**At4g20150 – Excitatory amino acid transporter in Arabidopsis thaliana**

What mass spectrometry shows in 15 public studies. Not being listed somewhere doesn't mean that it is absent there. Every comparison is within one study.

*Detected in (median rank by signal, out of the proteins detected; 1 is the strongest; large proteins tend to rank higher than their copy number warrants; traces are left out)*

- cultured cells	no. 1600 of 5100 (2 studies, 940 to 2200)
- leaf	no. 2200 of 4300 (1 study)
- whole plant	no. 2500 of 4900 (3 studies, 2300 to 2800)
- seedling	no. 2900 of 5000 (3 studies, 1600 to 3400)
- root	no. 4000 of 7800 (2 studies, 3300 to 4800)
- seed	no. 4400 of 7800 (1 study)

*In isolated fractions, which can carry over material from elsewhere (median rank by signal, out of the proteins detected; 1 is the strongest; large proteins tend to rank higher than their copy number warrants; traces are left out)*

- root, plasma membrane	no. 560 of 4800 (1 study)
- chloroplasts	no. 970 of 3700 (1 study)

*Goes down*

- carbon starvation vs control with carbon, in atg8 nine-gene mutant [Arabidopsis thaliana plants]: 1.6× (n=4)

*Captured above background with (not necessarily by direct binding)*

- IMTACT affinity-purified vs crude mitochondrial fraction, flower buds [mitochondria from flower buds of Arabidopsis thaliana expressing the IMTACT construct]: quantified only in IMTACT bud (n=4)
- MTF BirA mitochondrial pull-down vs wild-type control pull-down [streptavidin pull-downs of mitochondria from Arabidopsis thaliana root cell cultures]: 2.4× (n=3)
- mRACE pull-down of MTF-labelled mitochondria vs wild-type negative control, root cultures [mRACE affinity purifications from Arabidopsis thaliana root cultures]: 3.3× (n=3)